## Bos taurus ECI2 (Enoyl-CoA delta isomerase 2)

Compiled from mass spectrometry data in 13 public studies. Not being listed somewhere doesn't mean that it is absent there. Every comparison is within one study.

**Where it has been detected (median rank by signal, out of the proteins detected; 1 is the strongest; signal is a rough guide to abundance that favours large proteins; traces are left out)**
  sperm  rank 170 of 1700 (3 studies, 160 to 180)
  kidney  rank 340 of 5200 (1 study)
  cumulus cells  rank 570 of 2100 (1 study)
  embryo  rank 650 of 1700 (1 study)
  8-12 cell embryo  rank 640 of 1600 (1 study)
  arcuate nucleus  rank 1100 of 4300 (1 study)
  4-6 cell embryo  rank 730 of 1600 (1 study)
  testis  rank 1600 of 4400 (1 study)
  blastocyst  rank 1200 of 2000 (1 study)
  submandibular gland  rank 2100 of 3100 (1 study)
  myoblasts  rank 2900 of 4800 (1 study)

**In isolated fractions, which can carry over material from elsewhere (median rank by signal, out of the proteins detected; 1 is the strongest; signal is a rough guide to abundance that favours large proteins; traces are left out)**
  heart, mitochondria  rank 180 of 3500 (1 study)

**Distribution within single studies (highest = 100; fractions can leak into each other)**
  endometrium decellularized extracellular matrix 100, ovarian medulla decellularized extracellular matrix 55, oviduct decellularized extracellular matrix 29

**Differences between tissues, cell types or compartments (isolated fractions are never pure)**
  Bos taurus decellularized extracellular matrix | endometrium vs oviduct | 3.4-fold higher (n=10)